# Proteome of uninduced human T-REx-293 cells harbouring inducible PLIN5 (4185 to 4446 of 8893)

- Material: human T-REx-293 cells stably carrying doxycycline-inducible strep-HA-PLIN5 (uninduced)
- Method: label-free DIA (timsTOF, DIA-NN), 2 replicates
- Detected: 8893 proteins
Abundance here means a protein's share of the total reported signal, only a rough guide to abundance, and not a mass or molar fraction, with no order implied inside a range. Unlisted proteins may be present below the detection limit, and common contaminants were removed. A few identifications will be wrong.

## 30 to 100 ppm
Gene name	Accession	Protein
ABAT	P80404	4-aminobutyrate aminotransferase, mitochondrial
AFF4	Q9UHB7	AF4/FMR2 family member 4
AGO2	Q9UKV8	Protein argonaute-2
AKAP9	Q99996	A-kinase anchor protein 9
ANAPC16	Q96DE5	Anaphase-promoting complex subunit 16
ANKRD52	Q8NB46	Serine/threonine-protein phosphatase 6 regulatory ankyrin repeat subunit C
ANKS1A	Q92625	Ankyrin repeat and SAM domain-containing protein 1A
ANXA3	P12429	Annexin A3
APC	P25054	Adenomatous polyposis coli protein
ARAP1	Q96P48	Arf-GAP with Rho-GAP domain, ANK repeat and PH domain-containing protein 1
ARL15	Q9NXU5	ADP-ribosylation factor-like protein 15
ARMCX3	Q9UH62	Armadillo repeat-containing X-linked protein 3
ARV1	Q9H2C2	Protein ARV1
ATG13	O75143	Autophagy-related protein 13
ATG16L1	Q676U5	Autophagy-related protein 16-1
ATP11C	Q8NB49	Phospholipid-transporting ATPase IG
ATP2C1	P98194	Calcium-transporting ATPase type 2C member 1
ATR	Q13535	Serine/threonine-protein kinase ATR
ATXN7L3	Q14CW9	Ataxin-7-like protein 3
B4GAT1	O43505	Beta-1,4-glucuronyltransferase 1
BCAP29	Q9UHQ4	B-cell receptor-associated protein 29
BCL2L13	Q9BXK5	Bcl-2-like protein 13
BLTP2	Q14667	Bridge-like lipid transfer protein family member 2
BRD7	Q9NPI1	Bromodomain-containing protein 7
C19orf53	Q9UNZ5	Leydig cell tumor 10 kDa protein homolog
C2orf49	Q9BVC5	Ashwin
CAP2	P40123	Adenylyl cyclase-associated protein 2
CASP6	P55212	Caspase-6
CCNB2	O95067	G2/mitotic-specific cyclin-B2
CDC42BPA	Q5VT25	Serine/threonine-protein kinase MRCK alpha
CDC7	O00311	Cell division cycle 7-related protein kinase
CDS2	O95674	Phosphatidate cytidylyltransferase 2
CELF2	O95319	CUGBP Elav-like family member 2
CENPH	Q9H3R5	Centromere protein H
CENPK	Q9BS16	Centromere protein K
CEP131	Q9UPN4	Centrosomal protein of 131 kDa
CHTF18	Q8WVB6	Chromosome transmission fidelity protein 18 homolog
CIAO2B	Q9Y3D0	Cytosolic iron-sulfur assembly component 2B
CIT	O14578	Citron Rho-interacting kinase
CIZ1	Q9ULV3	Cip1-interacting zinc finger protein
CLIP1	P30622	CAP-Gly domain-containing linker protein 1
CLU	P10909	Clusterin
CNNM4	Q6P4Q7	Metal transporter CNNM4
COLEC12	Q5KU26	Collectin-12
COMMD9	Q9P000	COMM domain-containing protein 9
CORO1A	P31146	Coronin-1A
CRELD2	Q6UXH1	Protein disulfide isomerase CRELD2
CRTAP	O75718	Cartilage-associated protein
CRYZL1	O95825	Quinone oxidoreductase-like protein 1
CTDP1	Q9Y5B0	RNA polymerase II subunit A C-terminal domain phosphatase
CTTNBP2NL	Q9P2B4	CTTNBP2 N-terminal-like protein
DCAF8	Q5TAQ9	DDB1- and CUL4-associated factor 8
DCDC2	Q9UHG0	Doublecortin domain-containing protein 2
DNAAF10	Q96MX6	Dynein axonemal assembly factor 10
DSCC1	Q9BVC3	Sister chromatid cohesion protein DCC1
DVL2	O14641	Segment polarity protein dishevelled homolog DVL-2
ECE1	P42892	Endothelin-converting enzyme 1
ELL	P55199	RNA polymerase II elongation factor ELL
EMC8	O43402	ER membrane protein complex subunit 8
EOGT	Q5NDL2	EGF domain-specific O-linked N-acetylglucosamine transferase
EP400	Q96L91	E1A-binding protein p400
ERAP1	Q9NZ08	Endoplasmic reticulum aminopeptidase 1
ERCC6L	Q2NKX8	DNA excision repair protein ERCC-6-like
ERGIC3	Q9Y282	Endoplasmic reticulum-Golgi intermediate compartment protein 3
ERMP1	Q7Z2K6	Endoplasmic reticulum metallopeptidase 1
ESS2	Q96DF8	Splicing factor ESS-2 homolog
EYA3	Q99504	Protein phosphatase EYA3
FAM111B	Q6SJ93	Serine protease FAM111B
FAM117B	Q6P1L5	Protein FAM117B
FAM8A1	Q9UBU6	Protein FAM8A1
FARP1	Q9Y4F1	FERM, ARHGEF and pleckstrin domain-containing protein 1
FBXO22	Q8NEZ5	F-box only protein 22
FBXO42	Q6P3S6	F-box only protein 42
FOXK2	Q01167	Forkhead box protein K2
FSTL1	Q12841	Follistatin-related protein 1
FUCA2	Q9BTY2	Plasma alpha-L-fucosidase
GALNT5	Q7Z7M9	Polypeptide N-acetylgalactosaminyltransferase 5
GCAT	O75600	2-amino-3-ketobutyrate coenzyme A ligase, mitochondrial
GEMIN6	Q8WXD5	Gem-associated protein 6
GLCE	O94923	D-glucuronyl C5-epimerase
GOLGA5	Q8TBA6	Golgin subfamily A member 5
GPR89A/GPR89B	B7ZAQ6	Golgi pH regulator A
GPX8	Q8TED1	Probable glutathione peroxidase 8
GTF2H3	Q13889	General transcription factor IIH subunit 3
GTPBP3	Q969Y2	5-taurinomethyluridine-[tRNA] synthase subunit GTPB3, mitochondrial
GUF1	Q8N442	Translation factor GUF1, mitochondrial
HAUS2	Q9NVX0	HAUS augmin-like complex subunit 2
HAUS8	Q9BT25	HAUS augmin-like complex subunit 8
HEMK2	Q9Y5N5	Methyltransferase HEMK2
HGSNAT	Q68CP4	Heparan-alpha-glucosaminide N-acetyltransferase
HLTF	Q14527	Helicase-like transcription factor
HOOK1	Q9UJC3	Protein Hook homolog 1
HPCAL1	P37235	Hippocalcin-like protein 1
HSPB1	P04792	Heat shock protein beta-1
ICE1	Q9Y2F5	Little elongation complex subunit 1
INPP5K	Q9BT40	Inositol polyphosphate 5-phosphatase K
INTS13	Q9NVM9	Integrator complex subunit 13
ISOC2	Q96AB3	Isochorismatase domain-containing protein 2
ITPR2	Q14571	Inositol 1,4,5-trisphosphate-gated calcium channel ITPR2
ITSN1	Q15811	Intersectin-1
JADE1	Q6IE81	Protein Jade-1
JMJD4	Q9H9V9	2-oxoglutarate and iron-dependent oxygenase JMJD4
KCTD15	Q96SI1	BTB/POZ domain-containing protein KCTD15
KIF3A	Q9Y496	Kinesin-like protein KIF3A
KMT2B	Q9UMN6	Histone-lysine N-methyltransferase 2B
L2HGDH	Q9H9P8	L-2-hydroxyglutarate dehydrogenase, mitochondrial
L3MBTL3	Q96JM7	Lethal(3)malignant brain tumor-like protein 3
LENG8	Q96PV6	Leukocyte receptor cluster member 8
LIMD1	Q9UGP4	LIM domain-containing protein 1
LIMD2	Q9BT23	LIM domain-containing protein 2
LPP	Q93052	Lipoma-preferred partner
LYPLAL1	Q5VWZ2	Lysophospholipase-like protein 1
MAP2K7	O14733	Dual specificity mitogen-activated protein kinase kinase 7
MAP3K4	Q9Y6R4	Mitogen-activated protein kinase kinase kinase 4
MAST4	O15021	Microtubule-associated serine/threonine-protein kinase 4
MBD2	Q9UBB5	Methyl-CpG-binding domain protein 2
MBOAT2	Q6ZWT7	Membrane-bound glycerophospholipid O-acyltransferase 2
MED15	Q96RN5	Mediator of RNA polymerase II transcription subunit 15
MED18	Q9BUE0	Mediator of RNA polymerase II transcription subunit 18
MED20	Q9H944	Mediator of RNA polymerase II transcription subunit 20
MED25	Q71SY5	Mediator of RNA polymerase II transcription subunit 25
MED27	Q6P2C8	Mediator of RNA polymerase II transcription subunit 27
MED30	Q96HR3	Mediator of RNA polymerase II transcription subunit 30
MED8	Q96G25	Mediator of RNA polymerase II transcription subunit 8
MFN1	Q8IWA4	Mitofusin-1
MFSD10	Q14728	Major facilitator superfamily domain-containing protein 10
MGMT	P16455	Methylated-DNA--protein-cysteine methyltransferase
MICAL3	Q7RTP6	[F-actin]-monooxygenase MICAL3
MKLN1	Q9UL63	Muskelin
MLLT1	Q03111	Protein ENL
MMS22L	Q6ZRQ5	Protein MMS22-like
MOCS2	O96007	Molybdopterin synthase catalytic subunit
MRPS24	Q96EL2	Small ribosomal subunit protein uS3m
MT-CYB	P00156	Cytochrome b
MTA3	Q9BTC8	Metastasis-associated protein MTA3
MTF2	Q9Y483	Metal-response element-binding transcription factor 2
MTMR12	Q9C0I1	Myotubularin-related protein 12
MTMR2	Q13614	Phosphatidylinositol-3,5-bisphosphate 3-phosphatase MTMR2
MYO1E	Q12965	Unconventional myosin-Ie
NAA30	Q147X3	N-alpha-acetyltransferase 30
NAA40	Q86UY6	N-alpha-acetyltransferase 40
NCAPH2	Q6IBW4	Condensin-2 complex subunit H2
NCK1	P16333	SH2/SH3 adapter protein NCK1
NDE1	Q9NXR1	Nuclear distribution protein nudE homolog 1
NEK7	Q8TDX7	Serine/threonine-protein kinase Nek7
NEXN	Q0ZGT2	Nexilin
NF1	P21359	Neurofibromin
NFYA	P23511	Nuclear transcription factor Y subunit alpha
NKX2-4	Q9H2Z4	Homeobox protein Nkx-2.4
NLRX1	Q86UT6	NLR family member X1
NME7	Q9Y5B8	Nucleoside diphosphate kinase homolog 7
NOL12	Q9UGY1	Nucleolar protein 12
NRAS/HRAS	P01111	GTPase NRas
NRDE2	Q9H7Z3	Nuclear exosome regulator NRDE2
NSRP1	Q9H0G5	Nuclear speckle splicing regulatory protein 1
NT5DC3	Q86UY8	5'-nucleotidase domain-containing protein 3
NUBPL	Q8TB37	Iron-sulfur cluster transfer protein NUBPL
OBSL1	O75147	Obscurin-like protein 1
ODR4	Q5SWX8	Protein odr-4 homolog
OSBPL11	Q9BXB4	Oxysterol-binding protein-related protein 11
OVCA2	Q8WZ82	Esterase OVCA2
PALM	O75781	Paralemmin-1
PALM3	A6NDB9	Paralemmin-3
PAPSS2	O95340	Bifunctional 3'-phosphoadenosine 5'-phosphosulfate synthase 2
PDF	Q9HBH1	Peptide deformylase, mitochondrial
PDIA5	Q14554	Protein disulfide-isomerase A5
PHF23	Q9BUL5	PHD finger protein 23
PHKG2	P15735	Phosphorylase b kinase gamma catalytic chain, liver/testis isoform
PIGT	Q969N2	GPI-anchor transamidase component PIGT
PIK3R2	O00459	Phosphatidylinositol 3-kinase regulatory subunit beta
PNKD	Q8N490	Probable thioesterase PNKD
POGLUT2	Q6UW63	Protein O-glucosyltransferase 2
POLB	P06746	DNA polymerase beta
POLR1D	P0DPB6	DNA-directed RNA polymerases I and III subunit RPAC2
POLR3E	Q9NVU0	DNA-directed RNA polymerase III subunit RPC5
POMGNT2	Q8NAT1	Protein O-linked-mannose beta-1,4-N-acetylglucosaminyltransferase 2
PPP1R13L	Q8WUF5	RelA-associated inhibitor
PPP1R9B	Q96SB3	Neurabin-2
PRPF18	Q99633	Pre-mRNA-splicing factor 18
PRPH	P41219	Peripherin
PSTPIP2	Q9H939	Proline-serine-threonine phosphatase-interacting protein 2
PTCD1	O75127	Pentatricopeptide repeat-containing protein 1, mitochondrial
PUM2	Q8TB72	Pumilio homolog 2
RAF1	P04049	RAF proto-oncogene serine/threonine-protein kinase
RAMAC	Q9BTL3	RNA guanine-N7 methyltransferase activating subunit
RAPGEF6	Q8TEU7	Rap guanine nucleotide exchange factor 6
RBBP9	O75884	Serine hydrolase RBBP9
RDH10	Q8IZV5	Retinol dehydrogenase 10
RECQL5	O94762	ATP-dependent DNA helicase Q5
REPS1	Q96D71	RalBP1-associated Eps domain-containing protein 1
RFTN1	Q14699	Raftlin
RGPD8/RANBP2/RGPD5	O14715	RANBP2-like and GRIP domain-containing protein 8
RMC1	Q96DM3	Regulator of MON1-CCZ1 complex
RNF114	Q9Y508	E3 ubiquitin-protein ligase RNF114
RNF170	Q96K19	E3 ubiquitin-protein ligase RNF170
RNPC3	Q96LT9	RNA-binding region-containing protein 3
RPS6KA1	Q15418	Ribosomal protein S6 kinase alpha-1
SCFD2	Q8WU76	Sec1 family domain-containing protein 2
SELENON	Q9NZV5	Selenoprotein N
SERINC1	Q9NRX5	Serine incorporator 1
SETD7	Q8WTS6	Histone-lysine N-methyltransferase SETD7
SFN	P31947	14-3-3 protein sigma
SKA2	Q8WVK7	Spindle and kinetochore-associated protein 2
SLBP	Q14493	Histone RNA hairpin-binding protein
SLC25A12	O75746	Electrogenic aspartate/glutamate antiporter SLC25A12, mitochondrial
SLC25A14	O95258	Brain mitochondrial carrier protein 1
SLC25A16	P16260	Solute carrier family 25 member 16
SLC27A3	Q5K4L6	Long-chain fatty acid transport protein 3
SLC44A1	Q8WWI5	Choline transporter-like protein 1
SMYD5	Q6GMV2	Protein-lysine N-trimethyltransferase SMYD5
SORBS3	O60504	Vinexin
SORT1	Q99523	Sortilin
SPAG1	Q07617	Sperm-associated antigen 1
SPAG7	O75391	Sperm-associated antigen 7
SPC25	Q9HBM1	Kinetochore protein Spc25
SQOR	Q9Y6N5	Sulfide:quinone oxidoreductase, mitochondrial
SRGAP2	O75044	SLIT-ROBO Rho GTPase-activating protein 2
STARD3	Q14849	StAR-related lipid transfer protein 3
STAT5A/STAT5B	P42229	Signal transducer and activator of transcription 5A
STAU2	Q9NUL3	Double-stranded RNA-binding protein Staufen homolog 2
STX10	O60499	Syntaxin-10
SUDS3	Q9H7L9	Sin3 histone deacetylase corepressor complex component SDS3
SUN2	Q9UH99	SUN domain-containing protein 2
TAOK1	Q7L7X3	Serine/threonine-protein kinase TAO1
TAOK2	Q9UL54	Serine/threonine-protein kinase TAO2
TASOR	Q9UK61	Protein TASOR
TBC1D10A	Q9BXI6	TBC1 domain family member 10A
TBC1D9B	Q66K14	TBC1 domain family member 9B
TBPL1	P62380	TATA box-binding protein-like 1
TDP2	O95551	Tyrosyl-DNA phosphodiesterase 2
THEM4	Q5T1C6	Acyl-coenzyme A thioesterase THEM4
TIPIN	Q9BVW5	TIMELESS-interacting protein
TMEM11	P17152	Transmembrane protein 11, mitochondrial
TMEM209	Q96SK2	Transmembrane protein 209
TMEM230	Q96A57	Transmembrane protein 230
TMF1	P82094	TATA element modulatory factor
TPBG	Q13641	Trophoblast glycoprotein
TRAPPC2/TRAPPC2B	P0DI81	Trafficking protein particle complex subunit 2
TRIM11	Q96F44	E3 ubiquitin-protein ligase TRIM11
TRMT5	Q32P41	tRNA (guanine(37)-N(1))-methyltransferase
TSEN34	Q9BSV6	tRNA-splicing endonuclease subunit Sen34
TUBB3	Q13509	Tubulin beta-3 chain
TUBGCP3	Q96CW5	Gamma-tubulin complex component 3
TWSG1	Q9GZX9	Twisted gastrulation protein homolog 1
UNC119B	A6NIH7	Protein unc-119 homolog B
USP15	Q9Y4E8	Ubiquitin carboxyl-terminal hydrolase 15
VPS11	Q9H270	Vacuolar protein sorting-associated protein 11 homolog
VPS13A	Q96RL7	Intermembrane lipid transfer protein VPS13A
WASHC5	Q12768	WASH complex subunit 5
WDHD1	O75717	WD repeat and HMG-box DNA-binding protein 1
WLS	Q5T9L3	Protein wntless homolog
XPO4	Q9C0E2	Exportin-4
YBEY	P58557	Endoribonuclease YbeY
YEATS2	Q9ULM3	YEATS domain-containing protein 2
YTHDF1	Q9BYJ9	YTH domain-containing family protein 1
ZEB2	O60315	Zinc finger E-box-binding homeobox 2
ZFAND3	Q9H8U3	AN1-type zinc finger protein 3
ZMYM2	Q9UBW7	Zinc finger MYM-type protein 2
ZNF281	Q9Y2X9	Zinc finger protein 281
ZNF644	Q9H582	Zinc finger protein 644
ZNF703	Q9H7S9	Zinc finger protein 703
ZNF768	Q9H5H4	Zinc finger protein 768